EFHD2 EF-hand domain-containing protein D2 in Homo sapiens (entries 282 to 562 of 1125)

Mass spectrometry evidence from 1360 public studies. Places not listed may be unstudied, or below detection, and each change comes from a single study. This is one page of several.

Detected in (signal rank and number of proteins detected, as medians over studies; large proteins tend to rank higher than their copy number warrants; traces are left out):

head and neck squamous cell carcinoma tumor [rank 1200 of 9200 (1 study)]
SiHa cells [rank 490 of 1400 (1 study)]
spleen [rank 730 of 3200 (1 study)]
gastric tumor tissue immune cells [rank 520 of 1600 (1 study)]
lung microvascular endothelial cells [rank 880 of 4600 (1 study)]
colon submucosa/wall [rank 710 of 3000 (1 study)]
B-ALL cells [rank 550 of 1800 (1 study)]
hCMEC/D3 cells [rank 960 of 5500 (2 studies, 620 to 1300)]
SK-MEL-147 cells [rank 1200 of 8000 (1 study)]
pancreatic cancer cell lines [rank 770 of 3500 (1 study)]
terminal ileum [rank 510 of 1500 (1 study)]
Panc 10.05 cells [rank 970 of 5500 (1 study)]
naive B cells [rank 750 of 3300 (2 studies, 640 to 870)]
oral squamous cell carcinoma [rank 890 of 4600 (1 study)]
SW480 cells [rank 1100 of 6700 (8 studies, middle half 760 to 1400)]
Patu-T cells [rank 690 of 2800 (1 study)]
CD4+ CAR-T cells [rank 940 of 5100 (1 study)]
OPM-2 cells [rank 1200 of 8100 (1 study)]
tumor [rank 1100 of 6200 (1 study)]
CD4+CCR6+ T cells [rank 940 of 5000 (1 study)]
pancreas [rank 800 of 3600 (6 studies, 630 to 1400)]
A549-ACE2 cells (Homo sapiens with Severe acute respiratory syndrome coronavirus 2) [rank 1000 of 5700 (3 studies, 560 to 1300)]
fibroblasts (Homo sapiens with Murine respirovirus) [rank 1200 of 7300 (1 study)]
KURAMOCHI cells [rank 960 of 5100 (1 study)]
GP2d cells [rank 1100 of 6200 (1 study)]
Hs 766T cells [rank 700 of 2700 (1 study)]
tonsil [rank 810 of 3600 (2 studies, 380 to 1200)]
RCC4 cells [rank 1100 of 6300 (1 study)]
RS4;11 cells [rank 1000 of 5800 (1 study)]
KM12C cells [rank 1100 of 6800 (1 study)]
cultured breast cell line [rank 1100 of 6900 (1 study)]
H460 cells [rank 940 of 4800 (2 studies, 290 to 1600)]
urothelial cells [rank 1200 of 7500 (1 study)]
peripheral blood leukocytes [rank 870 of 4100 (1 study)]
BT-474 cells [rank 1100 of 6100 (3 studies, 900 to 1300)]
chorionic villus [rank 350 of 680 (1 study)]
WM239A cells [rank 1200 of 7200 (1 study)]
bone marrow stromal stem cells [rank 830 of 3700 (1 study)]
PANC-1 and stellate cell co-culture [rank 640 of 2200 (1 study)]
mesenchymal stem cells [rank 1100 of 6300 (3 studies, 730 to 1300)]
carotid atherosclerotic plaque [rank 910 of 4400 (1 study)]
intrahepatic cholangiocarcinoma cell lines [rank 710 of 2700 (1 study)]
epithelium overlying fibroblastic foci [rank 690 of 2500 (1 study)]
breast [rank 1100 of 5900 (3 studies, 900 to 1800)]
conventional CD4+ T cells [rank 760 of 3000 (1 study)]
synovial fibroblasts [rank 880 of 4100 (2 studies, 280 to 1500)]
HaCaT cells [rank 700 of 2500 (9 studies, middle half 580 to 840)]
AC16 cells [rank 1100 of 6500 (2 studies)]
Burkitt lymphoma tumor [rank 980 of 4900 (1 study)]
A549 cells [rank 1100 of 6300 (27 studies, middle half 680 to 1300)]
coronary artery endothelial cells [rank 960 of 4700 (3 studies, 880 to 1600)]
A549 cells (Homo sapiens with Severe acute respiratory syndrome coronavirus 2) [rank 900 of 4100 (4 studies, 440 to 1500)]
podocytes [rank 760 of 2900 (1 study)]
JSQ-3 cells [rank 810 of 3300 (1 study)]
iPSC-derived astrocytes (Homo sapiens with JC polyomavirus) [rank 1200 of 7600 (1 study)]
KM12SM cells [rank 1200 of 6700 (1 study)]
SGBS preadipocytes [rank 720 of 2600 (1 study)]
SeAx cells [rank 840 of 3500 (1 study)]
thrombus [rank 690 of 2300 (1 study)]
umbilical vein endothelial cells [rank 920 of 4100 (6 studies, 720 to 1200)]
HEK293 Flp-In cells [rank 1300 of 8400 (1 study)]
liver sinusoidal endothelial cells [rank 1200 of 6800 (1 study)]
cancer cell lines [rank 1200 of 6900 (2 studies, 1100 to 1300)]
SK-MEL-2 cells [rank 1200 of 6600 (1 study)]
cultured cancer cells [rank 1300 of 8300 (1 study)]
regulatory T cells [rank 810 of 3100 (1 study)]
HCT116 cells [rank 1100 of 5700 (29 studies, middle half 850 to 1400)]
WPMY-1 cells [rank 810 of 3100 (1 study)]
HaCaT cells (Homo sapiens with Human alphaherpesvirus 1) [rank 1100 of 5800 (1 study)]
Calu-3 cells (Homo sapiens with Severe acute respiratory syndrome coronavirus 2) [rank 1300 of 7400 (4 studies, 1100 to 1300)]
temporal lobe [rank 910 of 3800 (1 study)]
JeKo-1 cells [rank 1100 of 5500 (1 study)]
hESC-derived organoids [rank 1300 of 7200 (1 study)]
lung [rank 880 of 3400 (9 studies, middle half 810 to 1100)]
ML-2 cells [rank 1200 of 5800 (1 study)]
saliva [rank 420 of 770 (7 studies, 190 to 570)]
MRC-5 cells (Homo sapiens with Simian adenovirus Y25 with Severe acute respiratory syndrome coronavirus 2) [rank 1200 of 5900 (1 study)]
distal colon [rank 600 of 1600 (1 study)]
NCI-H1975 cells [rank 1100 of 5500 (2 studies, 1000 to 1200)]
tumor pericytes [rank 1100 of 5600 (1 study)]
NCI-H1650 cells [rank 890 of 3300 (1 study)]
meningioma [rank 710 of 2100 (1 study)]
RPE1 cells [rank 850 of 3000 (5 studies, 510 to 1100)]
QBI-293 cells [rank 1300 of 7000 (1 study)]
MDA-MB-415 cells [rank 980 of 4000 (1 study)]
bone marrow plasma cells [rank 820 of 2800 (1 study)]
ovarian clear cell carcinoma cells [rank 1200 of 6100 (1 study)]
placenta barrier model [rank 1300 of 7000 (1 study)]
sonicate fluid [rank 670 of 1900 (2 studies, 370 to 970)]
chronic lymphocytic leukemia cells [rank 960 of 3800 (3 studies, 520 to 1200)]
PNT1A cells [rank 1100 of 5300 (1 study)]
786-O cells [rank 630 of 1600 (1 study)]
proximal colon [rank 620 of 1600 (1 study)]
SET-2 cells [rank 1200 of 5900 (1 study)]
451Lu cells [rank 1000 of 4000 (1 study)]
endothelial cells [rank 1000 of 4300 (1 study)]
lung alveoli [rank 650 of 1700 (1 study)]
upper respiratory tract swabs (Homo sapiens with Severe acute respiratory syndrome coronavirus 2) [rank 560 of 1200 (1 study)]
RPMI-8226 cells [rank 1300 of 6200 (2 studies, 1100 to 1400)]
SK-MEL-239 cells [rank 1100 of 4700 (1 study)]
gingival epithelial cells [rank 540 of 1100 (1 study)]
ascending colon [rank 760 of 2300 (1 study)]
cerebral organoids [rank 1300 of 6500 (6 studies, 950 to 2000)]
double-positive cells [rank 1200 of 5800 (1 study)]
A549-ACE2 cells [rank 1200 of 5700 (3 studies, 540 to 1300)]
pancreatic stellate cells [rank 1100 of 4200 (1 study)]
differentiated neurons [rank 920 of 3200 (1 study)]
pancreatic islets [rank 1100 of 4700 (3 studies, 860 to 1400)]
MDA-MB-436 cells [rank 660 of 1600 (1 study)]
liver microtissues [rank 590 of 1300 (1 study)]
HFE145 cells [rank 800 of 2400 (1 study)]
CD34+ bone marrow cells [rank 1100 of 4100 (1 study)]
iPSC-derived myoblasts [rank 1200 of 5700 (1 study)]
bladder cancer cell lines [rank 1100 of 4900 (1 study)]
N/TERT keratinocytes [rank 1100 of 4700 (1 study)]
LS1034 cells [rank 1500 of 7900 (1 study)]
occipital cortex [rank 1000 of 3800 (1 study)]
NALM-6 cells [rank 1500 of 8100 (1 study)]
glioblastoma primary cells [rank 930 of 3200 (1 study)]
trophectoderm-like cells [rank 1500 of 8600 (1 study)]
peripheral blood AML blasts [rank 1200 of 5500 (1 study)]
melanoma [rank 1400 of 7300 (3 studies, 930 to 1900)]
skull [rank 1100 of 4200 (2 studies, 940 to 1200)]
cancer-associated fibroblasts [rank 1400 of 6700 (2 studies, 1300 to 1500)]
subcutaneous adipose tissue [rank 1200 of 4800 (2 studies, 1100 to 1200)]
epidermal keratinocytes [rank 980 of 3400 (2 studies, 720 to 1200)]
alveolar type 2 epithelial cells [rank 850 of 2600 (1 study)]
urinary bladder [rank 930 of 3100 (2 studies, 930 to 940)]
ME-1 cells [rank 1300 of 5800 (1 study)]
iPSC-derived retinal pigment epithelium [rank 1500 of 7600 (1 study)]
UT-7 cells [rank 1300 of 5900 (1 study)]
MEG-01 cells [rank 1500 of 7300 (2 studies, 1200 to 1700)]
naive T cells [rank 1300 of 5400 (1 study)]
ABC-1 cells [rank 980 of 3300 (1 study)]
BT-20 cells [rank 1300 of 6000 (2 studies, 1100 to 1600)]
A549 cells (Homo sapiens with Simian adenovirus Y25 with Severe acute respiratory syndrome coronavirus 2) [rank 1400 of 6400 (1 study)]
gastric tumor stroma [rank 670 of 1500 (1 study)]
gingival fibroblasts (Homo sapiens with Human alphaherpesvirus 1) [rank 1200 of 5200 (1 study)]
WM-266-4 cells [rank 850 of 2500 (1 study)]
meninges [rank 900 of 2800 (2 studies, 820 to 990)]
motor cortex [rank 950 of 3000 (1 study)]
A549 cells (Homo sapiens with Human adenovirus C serotype 5) [rank 1300 of 5600 (1 study)]
glioblastoma cells [rank 1200 of 5000 (6 studies, 880 to 2200)]
K562 cells [rank 1300 of 5900 (23 studies, middle half 990 to 1900)]
trophectoderm stem cells [rank 960 of 3000 (1 study)]
SK-MEL-28 cells [rank 1500 of 7000 (2 studies, 1100 to 1800)]
alveoli [rank 660 of 1400 (1 study)]
MEL202 R625G-DEG cells [rank 1600 of 7900 (1 study)]
fibroblasts [rank 1400 of 6800 (5 studies, 1100 to 2000)]
DAOY cells [rank 1400 of 5900 (2 studies, 1200 to 1500)]
stem cell-derived cerebral organoids [rank 1300 of 5600 (1 study)]
thyroid gland [rank 1100 of 4000 (3 studies, 560 to 1300)]
peripheral blood leukemia cells [rank 1300 of 5600 (3 studies, 680 to 1400)]
blastocyst [rank 1300 of 5800 (1 study)]
MRC-5 cells [rank 1200 of 4700 (2 studies, 1100 to 1300)]
lymphoblastoid cells [rank 1100 of 3600 (2 studies, 800 to 1300)]
HBEC3-KT cells [rank 1200 of 4600 (1 study)]
NCI-H292 cells [rank 1400 of 6000 (1 study)]
hTERT RPE-1 cells [rank 1500 of 7100 (3 studies, 740 to 1600)]
LS174T cells [rank 1200 of 4700 (2 studies, 1200 to 1300)]
BEAS-2B cells [rank 900 of 2500 (3 studies, 660 to 1100)]
Huh7 xenograft tumor (Homo sapiens with Mus musculus) [rank 1200 of 4400 (1 study)]
naive pluripotent stem cells [rank 1200 of 4300 (1 study)]
SCC13 cells [rank 1200 of 4400 (1 study)]
MIA PaCa-2 cells [rank 1300 of 5100 (11 studies, middle half 1100 to 1300)]
KG-1a cells [rank 1400 of 6000 (1 study)]
ovarian tumor [rank 1500 of 7300 (3 studies, 940 to 3000)]
OMM2.5 cells [rank 1000 of 3400 (1 study)]
patient-derived tumoroids [rank 1500 of 6600 (1 study)]
ovarian carcinoma [rank 1200 of 4400 (1 study)]
gingival crevicular fluid [rank 540 of 880 (1 study)]
sensorimotor cortex [rank 1000 of 3200 (1 study)]
Calu-3 cells [rank 1600 of 7400 (2 studies, 1300 to 1800)]
SNU-C5 cells (Homo sapiens with Escherichia coli) [rank 1700 of 9100 (1 study)]
breast cell lines [rank 880 of 2300 (1 study)]
SW1710 cells [rank 920 of 2500 (1 study)]
imBMEP-A cells [rank 1100 of 3500 (1 study)]
NLF cells [rank 1100 of 3600 (1 study)]
LNCaP AI cells [rank 1500 of 6700 (1 study)]
middle temporal gyrus [rank 1000 of 3200 (1 study)]
small airway [rank 940 of 2600 (1 study)]
breast tumor [rank 1100 of 3700 (6 studies, 470 to 1600)]
honeycomb cyst airway [rank 1100 of 3500 (1 study)]
renal proximal tubular epithelial cells [rank 1600 of 7500 (1 study)]
prefrontal cortex [rank 750 of 1600 (3 studies, 270 to 760)]
renal proximal tubular epithelial cells (Homo sapiens with BK polyomavirus) [rank 1600 of 7500 (1 study)]
A2780 cells [rank 1600 of 7300 (3 studies, 1500 to 2100)]
myoblasts [rank 970 of 2700 (2 studies, 770 to 1200)]
glioma stem cells [rank 1600 of 7000 (3 studies, 1100 to 2500)]
SNU-C5 cells [rank 1700 of 8000 (1 study)]
skin fibroblasts [rank 1200 of 4300 (8 studies, middle half 1200 to 1300)]
skin mast cells [rank 1000 of 2900 (1 study)]
dermal fibroblasts [rank 1400 of 5700 (9 studies, middle half 930 to 2100)]
mature scar [rank 710 of 1400 (1 study)]
foreskin fibroblasts [rank 1300 of 4900 (2 studies, 1300 to 1400)]
fibroblastic foci [rank 850 of 2000 (2 studies, 730 to 970)]
Purkinje cells [rank 1100 of 3400 (1 study)]
dentate gyrus [rank 1300 of 4900 (1 study)]
T47D cells [rank 1300 of 4800 (5 studies, 730 to 3100)]
medulla oblongata [rank 1000 of 2900 (1 study)]
KGN cells [rank 1200 of 4100 (3 studies, 1100 to 1400)]
esophageal epithelium [rank 970 of 2500 (1 study)]
induced neurons [rank 1700 of 7800 (2 studies, 1200 to 2200)]
UMRC-2 cells [rank 950 of 2400 (1 study)]
decidua [rank 850 of 1900 (1 study)]
NIH:OVCAR-3 cells [rank 1400 of 4900 (1 study)]
NCI-H2030 cells [rank 1500 of 5600 (2 studies, 880 to 2100)]
SCC-25 cells [rank 1100 of 3300 (1 study)]
lymph node perfusate [rank 760 of 1500 (1 study)]
HFFF2 cells [rank 1600 of 6700 (1 study)]
QH cells [rank 1200 of 3500 (1 study)]
glomeruli [rank 1200 of 3400 (2 studies, 280 to 2000)]
kidney [rank 1100 of 3000 (5 studies, 880 to 2300)]
HCC38 cells [rank 610 of 960 (1 study)]
stratum corneum [rank 1200 of 3500 (1 study)]
internal thoracic artery endothelial cells [rank 1100 of 3000 (1 study)]
embryo [rank 690 of 1200 (1 study)]
RD cells [rank 1800 of 7700 (2 studies, 940 to 2600)]
TIG-3 cells [rank 1600 of 6700 (1 study)]
HFFF-TERT fibroblasts (Homo sapiens with human cytomegalovirus) [rank 1500 of 5800 (1 study)]
H4 neuroglioma cells [rank 1200 of 3500 (1 study)]
bone marrow mesenchymal stem cells [rank 1300 of 4000 (3 studies, 600 to 2000)]
B cells [rank 1100 of 2900 (3 studies, 870 to 1100)]
myoblasts (Homo sapiens with Zika virus) [rank 1200 of 3300 (1 study)]
MKN cells [rank 960 of 2200 (1 study)]
MOLT-4 cells [rank 1500 of 5600 (2 studies, 900 to 2100)]
KM12 cells [rank 1500 of 5500 (2 studies, 940 to 2100)]
SUIT-2.028 cells [rank 860 of 1700 (1 study)]
cerebrospinal fluid [rank 650 of 1000 (1 study)]
epidermis of skin equivalent [rank 1200 of 3700 (1 study)]
SupT1 cells [rank 990 of 2300 (1 study)]
urothelial tumor cells [rank 1300 of 3700 (1 study)]
skin [rank 1200 of 3400 (10 studies, middle half 1000 to 1600)]
neurons [rank 1600 of 5800 (1 study)]
stem cell-derived islets [rank 1400 of 4700 (1 study)]
Flp-In 293 cells [rank 1800 of 7700 (1 study)]
dental pulp stem cells [rank 1400 of 4400 (1 study)]
trophoblast stem cells [rank 1500 of 5200 (2 studies, 1300 to 1700)]
Huh1 cells [rank 1600 of 5900 (2 studies, 1200 to 2000)]
differentiated neural progenitor cells [rank 1600 of 5900 (1 study)]
circulating osteoprogenitor cells [rank 1100 of 2900 (1 study)]
craniopharyngioma [rank 1300 of 3600 (1 study)]
SW48 cells [rank 1200 of 3400 (1 study)]
AGS cells [rank 1600 of 5300 (3 studies, 1100 to 1800)]
primary hepatocytes [rank 1600 of 5400 (2 studies, 1400 to 1700)]
astrocytes (Homo sapiens with Severe acute respiratory syndrome coronavirus 2) [rank 1600 of 5600 (1 study)]
LP-1 cells [rank 2000 of 8100 (1 study)]
oocytes [rank 950 of 1900 (1 study)]
glioblastoma stem cells [rank 1300 of 3400 (1 study)]
acute myeloid leukemia cells [rank 1400 of 4300 (1 study)]
HSC-6 cells [rank 1200 of 3200 (1 study)]
CuFi-5 cells [rank 1300 of 3700 (1 study)]
liver [rank 1500 of 4800 (17 studies, middle half 1200 to 2100)]
Flp-In T-REx 293 cells [rank 2000 of 8300 (1 study)]
Huh7 cells (Homo sapiens with Severe acute respiratory syndrome coronavirus 2) [rank 1700 of 5900 (2 studies, 590 to 2800)]
KYSE-270 cells [rank 2000 of 8300 (1 study)]
IGROV1 cells [rank 1600 of 5200 (1 study)]
pheochromocytoma cells [rank 1300 of 3600 (1 study)]
ACH-3P cells [rank 1100 of 2600 (1 study)]
iPSC-derived dopaminergic neurons [rank 2100 of 8800 (1 study)]
fibroblasts (Homo sapiens with human cytomegalovirus) [rank 1800 of 6600 (1 study)]
thymus [rank 1200 of 3100 (1 study)]
adipose tissue mast cells [rank 1200 of 3000 (1 study)]
RC-K8 cells [rank 2000 of 7800 (1 study)]
olfactory neuroepithelial cells [rank 1200 of 2900 (1 study)]
semen [rank 940 of 1800 (1 study)]
aortic smooth muscle cells [rank 1600 of 5300 (1 study)]
HD-MB03 cells [rank 1500 of 4300 (2 studies, 1100 to 1900)]
H1688 cells [rank 1000 of 2200 (1 study)]
HAP1 cells [rank 1900 of 7100 (9 studies, middle half 1500 to 2300)]
OV81.2 cells [rank 1900 of 7200 (1 study)]
oral squamous cell carcinoma tissue [rank 930 of 1700 (1 study)]
amniotic fluid cells [rank 1100 of 2200 (2 studies, 800 to 1300)]
amygdala [rank 940 of 1700 (1 study)]
Ramos cells [rank 1500 of 4500 (5 studies, 1200 to 1600)]
2-cell embryo [rank 1800 of 6100 (1 study)]
C-28/I2 cells [rank 1400 of 3800 (1 study)]
cerebellum [rank 1400 of 3700 (4 studies, 1000 to 1900)]
SNU-423 cells [rank 1900 of 6600 (1 study)]
neural progenitor cells [rank 1900 of 7300 (3 studies, 900 to 2300)]
H226 cells [rank 1300 of 3100 (1 study)]